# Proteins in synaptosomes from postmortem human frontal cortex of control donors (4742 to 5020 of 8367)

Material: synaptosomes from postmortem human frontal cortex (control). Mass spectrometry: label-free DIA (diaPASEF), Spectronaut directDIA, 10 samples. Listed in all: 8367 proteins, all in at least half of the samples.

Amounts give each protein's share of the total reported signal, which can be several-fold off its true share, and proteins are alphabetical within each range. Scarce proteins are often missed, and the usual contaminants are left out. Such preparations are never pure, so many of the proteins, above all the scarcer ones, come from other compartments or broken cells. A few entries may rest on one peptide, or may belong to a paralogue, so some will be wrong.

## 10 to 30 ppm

| Gene | Name | Usual location |
| --- | --- | --- |
| A1BG | Alpha-1B-glycoprotein | secreted |
| AASS | Alpha-aminoadipic semialdehyde synthase, mitochondrial | mitochondrion |
| ABCA2 | ATP-binding cassette sub-family A member 2 | endosome membrane and lysosome |
| ABCC8 | ATP-binding cassette sub-family C member 8 | cell membrane |
| ACAD10 | Acyl-CoA dehydrogenase family member 10 |  |
| ACBD3 | Golgi resident protein GCP60 | Golgi and mitochondrion |
| ADCK1 | AarF domain-containing protein kinase 1 | mitochondrion |
| ADHFE1 | Hydroxyacid-oxoacid transhydrogenase, mitochondrial | mitochondrion |
| AGO3 | Protein argonaute-3 | cytoplasm and p-body |
| AGTPBP1 | Cytosolic carboxypeptidase 1 | cytoplasm and cytosol |
| AJAP1 | Adherens junction-associated protein 1 | basolateral cell membrane and apical cell membrane |
| AMACR | Alpha-methylacyl-CoA racemase | peroxisome and mitochondrion |
| ANKLE2 | Ankyrin repeat and LEM domain-containing protein 2 | endoplasmic reticulum |
| ANKRD13D | Ankyrin repeat domain-containing protein 13D | cell membrane and late endosome |
| ANKRD16 | Ankyrin repeat domain-containing protein 16 | cytoplasm and nucleus |
| ANKRD17 | Ankyrin repeat domain-containing protein 17 | cytoplasm and nucleus |
| APC | Adenomatous polyposis coli protein | cell junction and adherens junction |
| APLP2 | Amyloid beta precursor like protein 2 | cell membrane and nucleus |
| ARFGEF1 | Brefeldin A-inhibited guanine nucleotide-exchange protein 1 | cytoplasm and perinuclear region |
| ARFRP1 | ADP-ribosylation factor-related protein 1 | Golgi |
| ARHGAP12 | Rho GTPase-activating protein 12 |  |
| ARHGAP25 | Rho GTPase-activating protein 25 |  |
| ARMT1 | Damage-control phosphatase ARMT1 |  |
| ART3 | Ecto-ADP-ribosyltransferase 3 | cell membrane |
| ATAD2B | ATPase family AAA domain-containing protein 2B | nucleus |
| ATE1 | Arginyl-tRNA--protein transferase 1 | nucleus and cytoplasm |
| BAIAP3 | BAI1-associated protein 3 | cytoplasm and cytosol |
| BLTP1 | Bridge-like lipid transfer protein family member 1 | cell membrane and endoplasmic reticulum |
| BORCS5 | BLOC-1-related complex subunit 5 | lysosome |
| CA14 | Carbonic anhydrase 14 | membrane |
| CA5B | Carbonic anhydrase 5B, mitochondrial | mitochondrion |
| CARTPT | Cocaine- and amphetamine-regulated transcript protein | secreted |
| CCDC25 | Coiled-coil domain-containing protein 25 | cell membrane and endomembrane system |
| CCDC85A | Coiled-coil domain-containing protein 85A | cell junction and adherens junction |
| CD63 | CD63 antigen | cell membrane and lysosome |
| CDC23 | Cell division cycle protein 23 homolog |  |
| CDH20 | Cadherin-20 | cell membrane |
| CDH9 | Cadherin-9 | cell membrane |
| CELF1 | CUGBP Elav-like family member 1 | nucleus and cytoplasm |
| CELF3 | CUGBP Elav-like family member 3 | nucleus and cytoplasm |
| CHI3L1 | Chitinase-3-like protein 1 | secreted and extracellular space |
| CHUK | Inhibitor of nuclear factor kappa-B kinase subunit alpha | cytoplasm and nucleus |
| CLCN4 | H(+)/Cl(-) exchange transporter 4 | early endosome membrane and late endosome membrane |
| CLNS1A | Methylosome subunit pICln | cytoplasm and cytosol |
| CMTR1 | Cap-specific mRNA (nucleoside-2'-O-)-methyltransferase 1 | nucleus |
| CNTN3 | Contactin-3 | cell membrane |
| COX11 | Cytochrome c oxidase assembly protein COX11, mitochondrial | mitochondrion |
| CPVL | Probable serine carboxypeptidase CPVL |  |
| CRHBP | Corticotropin-releasing factor-binding protein | secreted |
| CROT | Peroxisomal carnitine O-octanoyltransferase | peroxisome |
| CTDNEP1 | CTD nuclear envelope phosphatase 1 | endoplasmic reticulum and nucleus |
| CTSA | Lysosomal protective protein | lysosome |
| CTSC | Dipeptidyl peptidase 1 | lysosome |
| CTSL | Procathepsin L | lysosome and apical cell membrane |
| CUTC | Copper homeostasis protein cutC homolog | cytoplasm and nucleus |
| CYGB | Cytoglobin | cytoplasm and nucleus |
| CYP4X1 | Cytochrome P450 4X1 | endoplasmic reticulum and microsome membrane |
| DACT3 | Dapper homolog 3 |  |
| DCUN1D3 | DCN1-like protein 3 | cell membrane and cytoplasm |
| DENND11 | DENN domain-containing protein 11 |  |
| DEPDC5 | GATOR1 complex protein DEPDC5 | lysosome and cytoplasm |
| DHTKD1 | 2-oxoadipate dehydrogenase complex component E1 | mitochondrion |
| DIS3L2 | DIS3-like exonuclease 2 | cytoplasm and p-body |
| DNAJC10 | DnaJ homolog subfamily C member 10 | endoplasmic reticulum |
| DNAJC9 | DnaJ homolog subfamily C member 9 | nucleus and cytoplasm |
| DNASE1L1 | Deoxyribonuclease-1-like 1 | endoplasmic reticulum |
| DNASE2 | Deoxyribonuclease-2-alpha | lysosome |
| DOCK10 | Dedicator of cytokinesis protein 10 | nucleus and cytoplasm |
| DSCAM | Cell adhesion molecule DSCAM | secreted and cell membrane |
| DZIP3 | E3 ubiquitin-protein ligase DZIP3 | cytoplasm |
| ECM1 | Extracellular matrix protein 1 | secreted and extracellular space |
| EFNA3 | Ephrin-A3 | cell membrane |
| EIF2B2 | Translation initiation factor eIF2B subunit beta | cytoplasm and cytosol |
| ELP2 | Elongator complex protein 2 | cytoplasm and nucleus |
| EPG5 | Ectopic P granules protein 5 homolog | cytoplasm and perinuclear region |
| ERGIC3 | Endoplasmic reticulum-Golgi intermediate compartment protein 3 | endoplasmic reticulum and Golgi |
| EXOC6 | Exocyst complex component 6 | cytoplasm and perinuclear region |
| FAM171A1 | Protein FAM171A1 | cell membrane |
| FAM8A1 | Protein FAM8A1 | membrane |
| FARP2 | FERM, ARHGEF and pleckstrin domain-containing protein 2 |  |
| FBLN1 | Fibulin-1 | secreted and extracellular space |
| FBXO21 | F-box only protein 21 |  |
| FBXW11 | F-box/WD repeat-containing protein 11 | cytoplasm and nucleus |
| FDFT1 | Squalene synthase | endoplasmic reticulum |
| FDX1 | Adrenodoxin, mitochondrial | mitochondrion |
| FHIP2A | FHF complex subunit HOOK interacting protein 2A |  |
| FITM2 | Acyl-coenzyme A diphosphatase FITM2 | endoplasmic reticulum |
| FKBP15 | FK506-binding protein 15 | cytoplasm and cell projection |
| FKBP9 | Peptidyl-prolyl cis-trans isomerase FKBP9 | endoplasmic reticulum |
| FNDC3A | Fibronectin type-III domain-containing protein 3A | Golgi |
| FNTB | Protein farnesyltransferase subunit beta |  |
| FRMD5 | FERM domain-containing protein 5 | membrane and cell junction |
| FRY | Protein furry homolog | cytoplasm and cytoskeleton |
| FYTTD1 | UAP56-interacting factor | nucleus and nucleoplasm |
| GAB2 | GRB2-associated-binding protein 2 | cytoplasm and cell membrane |
| GABRA4 | Gamma-aminobutyric acid receptor subunit alpha-4 | cell membrane and postsynaptic cell membrane |
| GEMIN5 | Gem-associated protein 5 | nucleus and nucleoplasm |
| GIGYF1 | GRB10-interacting GYF protein 1 |  |
| GLRX3 | Glutaredoxin-3 | cytoplasm and cytosol |
| GPAA1 | GPI-anchor transamidase component GPAA1 | endoplasmic reticulum |
| GRIK5 | Glutamate receptor ionotropic, kainate 5 | cell membrane and postsynaptic cell membrane |
| GTF2A1 | Transcription initiation factor IIA subunit 1 | nucleus |
| H2AZ1/H2AZ2 | Histone H2A.Z | nucleus and chromosome |
| HDAC4 | Histone deacetylase 4 | nucleus and cytoplasm |
| HDDC2 | 5'-deoxynucleotidase HDDC2 |  |
| HECTD1 | E3 ubiquitin-protein ligase HECTD1 |  |
| HLCS | Biotin--protein ligase | cytoplasm and mitochondrion |
| HNRNPF | Heterogeneous nuclear ribonucleoprotein F | nucleus and nucleoplasm |
| HOGA1 | 4-hydroxy-2-oxoglutarate aldolase, mitochondrial | mitochondrion |
| HSD17B11 | Estradiol 17-beta-dehydrogenase 11 | endoplasmic reticulum and lipid droplet |
| HSD17B7 | 3-keto-steroid reductase/17-beta-hydroxysteroid dehydrogenase 7 | endoplasmic reticulum |
| HSPB6 | Heat shock protein beta-6 | cytoplasm and nucleus |
| IDE | Insulin-degrading enzyme | cytoplasm and cytosol |
| IDS | Iduronate 2-sulfatase | lysosome |
| IGKV4-1 | Immunoglobulin kappa variable 4-1 | secreted and cell membrane |
| IKBKE | Inhibitor of nuclear factor kappa-B kinase subunit epsilon | cytoplasm and nucleus |
| ILDR2 | Immunoglobulin-like domain-containing receptor 2 | endoplasmic reticulum and cell junction |
| ILKAP | Integrin-linked kinase-associated serine/threonine phosphatase 2C | cytoplasm |
| IMPACT | Protein IMPACT | cytoplasm |
| ISLR2 | Immunoglobulin superfamily containing leucine-rich repeat protein 2 | cell membrane |
| JAK1 | Tyrosine-protein kinase JAK1 | endomembrane system |
| KCNJ10 | ATP-sensitive inward rectifier potassium channel 10 | membrane and basolateral cell membrane |
| KCNJ3 | G protein-activated inward rectifier potassium channel 1 | membrane |
| KCNT1 | Potassium channel subfamily T member 1 | cell membrane |
| KCTD2 | BTB/POZ domain-containing protein KCTD2 |  |
| KIAA1614 | Uncharacterized protein KIAA1614 |  |
| KIF3C | Kinesin-like protein KIF3C | cytoplasm and cytoskeleton |
| KNDC1 | Kinase non-catalytic C-lobe domain-containing protein 1 | cell projection and dendrite |
| L3HYPDH | Trans-3-hydroxy-L-proline dehydratase |  |
| LACTB | Serine beta-lactamase-like protein LACTB, mitochondrial | mitochondrion |
| LDAH | Lipid droplet-associated hydrolase | lipid droplet and endoplasmic reticulum |
| LINGO2 | Leucine-rich repeat and immunoglobulin-like domain-containing nogo receptor-interacting protein 2 | membrane |
| LIPA | Lysosomal acid lipase/cholesteryl ester hydrolase | lysosome |
| LMCD1 | LIM and cysteine-rich domains protein 1 | cytoplasm and nucleus |
| LONRF2 | LON peptidase N-terminal domain and RING finger protein 2 |  |
| LRRC8D | Volume-regulated anion channel subunit LRRC8D | cell membrane and endoplasmic reticulum |
| LRRTM2 | Leucine-rich repeat transmembrane neuronal protein 2 | cell membrane and postsynaptic cell membrane |
| LSM2 | U6 snRNA-associated Sm-like protein LSm2 | nucleus |
| MAP4K2 | Mitogen-activated protein kinase kinase kinase kinase 2 | cytoplasm and basolateral cell membrane |
| MAZ | Myc-associated zinc finger protein | nucleus |
| MCF2L | Guanine nucleotide exchange factor DBS | cytoplasm and cell membrane |
| MCUR1 | Mitochondrial calcium uniporter regulator 1 | mitochondrion |
| MEGF8 | Multiple epidermal growth factor-like domains protein 8 | membrane |
| MERTK | Tyrosine-protein kinase Mer | cell membrane |
| METTL13 | eEF1A lysine and N-terminal methyltransferase | cytoplasm and nucleus |
| MFSD10 | Major facilitator superfamily domain-containing protein 10 | nucleus and cell membrane |
| MNDA | Myeloid cell nuclear differentiation antigen | nucleus and cytoplasm |
| MOCS2 | Molybdopterin synthase catalytic subunit | cytoplasm and cytosol |
| MRPS10 | Small ribosomal subunit protein uS10m | mitochondrion |
| MRPS30 | Large ribosomal subunit protein mL65 | mitochondrion |
| MRPS35 | Small ribosomal subunit protein mS35 | mitochondrion |
| MSI2 | RNA-binding protein Musashi homolog 2 | cytoplasm |
| MTMR3 | Phosphatidylinositol-3,5-bisphosphate 3-phosphatase MTMR3 | cytoplasm and cytosol |
| MTPAP | Poly(A) RNA polymerase, mitochondrial | cytoplasm and mitochondrion |
| MTRF1L | Peptide chain release factor 1-like, mitochondrial | mitochondrion |
| MYO9A | Unconventional myosin-IXa | membrane and cytoplasm |
| MYRIP | Rab effector MyRIP | cytoplasm and perinuclear region |
| NAA10 | N-alpha-acetyltransferase 10 | cytoplasm and nucleus |
| NAAA | N-acylethanolamine-hydrolyzing acid amidase | lysosome and membrane |
| NCOR2 | Nuclear receptor corepressor 2 | nucleus |
| NDUFA4L2 | NADH dehydrogenase [ubiquinone] 1 alpha subcomplex subunit 4-like 2 |  |
| NDUFAF7 | Protein arginine methyltransferase NDUFAF7, mitochondrial | mitochondrion |
| NEB | Nebulin | cytoplasm and myofibril |
| NMD3 | 60S ribosomal export protein NMD3 | cytoplasm and nucleus |
| NT5C3A | Cytosolic 5'-nucleotidase 3A | cytoplasm and endoplasmic reticulum |
| NT5DC2 | 5'-nucleotidase domain-containing protein 2 | cytoplasm |
| OS9 | Protein OS-9 | endoplasmic reticulum |
| PALD1 | Paladin | cytoplasm and cytosol |
| PARD6A | Partitioning defective 6 homolog alpha | cytoplasm and cell membrane |
| PARD6B | Partitioning defective 6 homolog beta | cytoplasm and cell membrane |
| PARP9 | Protein mono-ADP-ribosyltransferase PARP9 | cytoplasm and cytosol |
| PCDHGC5 | Protocadherin gamma-C5 | cell membrane |
| PCNA | Proliferating cell nuclear antigen | nucleus |
| PDLIM4 | PDZ and LIM domain protein 4 | cytoplasm and cytoskeleton |
| PFKFB3 | 6-phosphofructo-2-kinase/fructose-2,6-bisphosphatase 3 |  |
| PHLDA3 | Pleckstrin homology-like domain family A member 3 | cytoplasm and membrane |
| PIKFYVE | 1-phosphatidylinositol 3-phosphate 5-kinase | endosome membrane and early endosome membrane |
| PIPOX | Peroxisomal sarcosine oxidase | peroxisome |
| PKP1 | Plakophilin-1 | cell junction and desmosome |
| PLPPR2 | Phospholipid phosphatase-related protein type 2 | membrane |
| PLXDC2 | Plexin domain-containing protein 2 | membrane |
| PPIL4 | Peptidyl-prolyl cis-trans isomerase-like 4 | nucleus |
| PPP1R16A | Protein phosphatase 1 regulatory subunit 16A | cell membrane |
| PPP1R16B | Protein phosphatase 1 regulatory inhibitor subunit 16B | cell membrane and nucleus |
| PRKAB2 | 5'-AMP-activated protein kinase subunit beta-2 |  |
| PSME3 | Proteasome activator complex subunit 3 | nucleus and cytoplasm |
| PTRH1 | Peptidyl-tRNA hydrolase |  |
| PYCR1 | Pyrroline-5-carboxylate reductase 1, mitochondrial | mitochondrion |
| QPCT | Glutaminyl-peptide cyclotransferase | secreted |
| QRSL1 | Glutamyl-tRNA(Gln) amidotransferase subunit A, mitochondrial | mitochondrion |
| RAB40B | Ras-related protein Rab-40B | cell membrane and cytoplasm |
| RABL2B | Rab-like protein 2B | cytoplasm and cytoskeleton |
| RALGAPB | Ral GTPase-activating protein subunit beta |  |
| RBFA | Putative ribosome-binding factor A, mitochondrial | mitochondrion |
| RBKS | Ribokinase | cytoplasm and nucleus |
| RBMS1 | RNA-binding motif, single-stranded-interacting protein 1 | nucleus |
| REM2 | GTP-binding protein REM 2 | cell membrane |
| RETREG2 | Reticulophagy regulator 2 | endoplasmic reticulum |
| RETSAT | All-trans-retinol 13,14-reductase | endoplasmic reticulum |
| RFLNA | Refilin-A | cytoplasm and cytoskeleton |
| RFT1 | Man(5)GlcNAc(2)-PP-dolichol translocation protein RFT1 | endoplasmic reticulum |
| RNASET2 | Ribonuclease T2 | secreted and lysosome |
| RNF11 | RING finger protein 11 | early endosome and recycling endosome |
| RNF41 | E3 ubiquitin-protein ligase NRDP1 |  |
| RPS6KB1 | Ribosomal protein S6 kinase beta-1 | synapse and synaptosome |
| RPS6KC1 | Ribosomal protein S6 kinase delta-1 | cytoplasm and membrane |
| RRP9 | U3 small nucleolar RNA-interacting protein 2 | nucleus and nucleolus |
| RUNDC3B | RUN domain-containing protein 3B |  |
| SCAPER | S phase cyclin A-associated protein in the endoplasmic reticulum | endoplasmic reticulum and nucleus |
| SCRN3 | Secernin-3 |  |
| SEC16A | Protein transport protein Sec16A | endoplasmic reticulum and Golgi |
| SEC23B | Protein transport protein Sec23B | cytoplasmic vesicle and copii-coated vesicle membrane |
| SEH1L | Nucleoporin SEH1 | chromosome and centromere |
| SERPINB8 | Serpin B8 | cytoplasm |
| SERPINF1 | Pigment epithelium-derived factor | secreted and melanosome |
| SERPINH1 | Serpin H1 | endoplasmic reticulum |
| SH2D3C | SH2 domain-containing protein 3C | cytoplasm and cell membrane |
| SH3BP1 | SH3 domain-binding protein 1 | cell projection and cell junction |
| SLC24A4 | Sodium/potassium/calcium exchanger 4 | cell membrane and cytoplasm |
| SLC25A14 | Brain mitochondrial carrier protein 1 | mitochondrion |
| SLC2A5 | Solute carrier family 2, facilitated glucose transporter member 5 | apical cell membrane and cell membrane |
| SLC30A10 | Calcium/manganese antiporter SLC30A10 | cell membrane and Golgi |
| SLC39A11 | Zinc transporter ZIP11 | cell membrane and nucleus |
| SLC7A1 | High affinity cationic amino acid transporter 1 | cell membrane |
| SLC8A3 | Sodium/calcium exchanger 3 | cell membrane and perikaryon |
| SLIT1 | Slit homolog 1 protein | secreted |
| SLITRK5 | SLIT and NTRK-like protein 5 | membrane |
| SMIM8 | Small integral membrane protein 8 | membrane |
| SNRPC | U1 small nuclear ribonucleoprotein C | nucleus |
| SNRPE | Small nuclear ribonucleoprotein E | cytoplasm and cytosol |
| SNUPN | Snurportin-1 | nucleus and cytoplasm |
| SNX14 | Sorting nexin-14 | lysosome and late endosome membrane |
| SNX24 | Sorting nexin-24 | cytoplasmic vesicle membrane |
| SPATA2 | Spermatogenesis-associated protein 2 | cytoplasm and nucleus |
| SPATS2L | SPATS2-like protein | cytoplasm and nucleus |
| SPEG | Striated muscle preferentially expressed protein kinase | nucleus |
| SST | Somatostatin | secreted |
| STARD7 | StAR-related lipid transfer protein 7, mitochondrial | mitochondrion |
| STK4 | Serine/threonine-protein kinase 4 | cytoplasm and nucleus |
| STX18 | Syntaxin-18 | endoplasmic reticulum and Golgi |
| SUPT5H | Transcription elongation factor SPT5 | nucleus |
| SYNDIG1 | Synapse differentiation-inducing gene protein 1 | cell membrane and early endosome membrane |
| SYNJ2 | Synaptojanin-2 | cytoplasm and cell membrane |
| SYNM | Synemin | cytoplasm and cytoskeleton |
| TBC1D1 | TBC1 domain family member 1 | nucleus |
| TBC1D10A | TBC1 domain family member 10A | cell projection and microvillus |
| TCEA1 | Transcription elongation factor A protein 1 | nucleus |
| TENM3 | Teneurin-3 | cell membrane and cell projection |
| TEX264 | Testis-expressed protein 264 | endoplasmic reticulum and cytoplasmic vesicle |
| TFB1M | Dimethyladenosine transferase 1, mitochondrial | mitochondrion |
| TGOLN2 | Trans-Golgi network integral membrane protein 2 | cell membrane and Golgi |
| TIAM1 | Rho guanine nucleotide exchange factor TIAM1 | cell junction and cell membrane |
| TLE4 | Transducin-like enhancer protein 4 | nucleus |
| TMEM168 | Transmembrane protein 168 | nucleus |
| TMEM25 | Transmembrane protein 25 | cell membrane and secreted |
| TMEM68 | DGAT1/2-independent enzyme synthesizing storage lipids | endoplasmic reticulum |
| TMEM9 | Proton-transporting V-type ATPase complex assembly regulator TMEM9 | lysosome and late endosome membrane |
| TNFAIP8L1 | Tumor necrosis factor alpha-induced protein 8-like protein 1 | cytoplasm |
| TNKS | Poly [ADP-ribose] polymerase tankyrase-1 | cytoplasm and Golgi |
| TNKS1BP1 | 182 kDa tankyrase-1-binding protein | nucleus and cytoplasm |
| TRIM26 | Tripartite motif-containing protein 26 | cytoplasm and nucleus |
| TRMT11 | tRNA (guanine(10)-N(2))-methyltransferase TRMT11 | cytoplasm |
| TRMT112 | Multifunctional methyltransferase subunit TRM112-like protein | nucleus and nucleoplasm |
| TUBGCP2 | Gamma-tubulin complex component 2 | cytoplasm and cytoskeleton |
| U2AF2 | Splicing factor U2AF 65 kDa subunit | nucleus |
| UAP1 | UDP-N-acetylhexosamine pyrophosphorylase | cytoplasm and cytosol |
| UBASH3B | Ubiquitin-associated and SH3 domain-containing protein B | cytoplasm and nucleus |
| UBE2Q1 | Ubiquitin-conjugating enzyme E2 Q1 | nucleus and cell projection |
| UBE4B | Ubiquitin conjugation factor E4 B | cytoplasm and nucleus |
| UBR3 | E3 ubiquitin-protein ligase UBR3 | membrane |
| UBTD1 | Ubiquitin domain-containing protein 1 |  |
| UBTF | Nucleolar transcription factor 1 | nucleus and nucleolus |
| VPS41 | Vacuolar protein sorting-associated protein 41 homolog | endosome membrane and late endosome membrane |
| VSTM2L | V-set and transmembrane domain-containing protein 2-like protein |  |
| VTN | Vitronectin | secreted and extracellular space |
| WASH6P | WAS protein family homolog 6 | early endosome membrane and recycling endosome membrane |
| ZC3H12B | Probable ribonuclease ZC3H12B |  |
| ZCCHC24 | Zinc finger CCHC domain-containing protein 24 |  |
| ZER1 | Protein zer-1 homolog |  |